Title: NP_001264291.1 (small nuclear ribonucleoprotein F), Gallus gallus

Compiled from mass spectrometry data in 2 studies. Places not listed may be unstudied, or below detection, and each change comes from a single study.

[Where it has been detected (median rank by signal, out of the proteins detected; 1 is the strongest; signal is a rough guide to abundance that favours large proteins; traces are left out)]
- egg tooth; rank 710 of 1400 (1 study)
- upper beak epithelium; rank 830 of 1500 (1 study)
- DF-1 cells (Gallus gallus with Infectious bursal disease virus); rank 2000 of 2900 (1 study)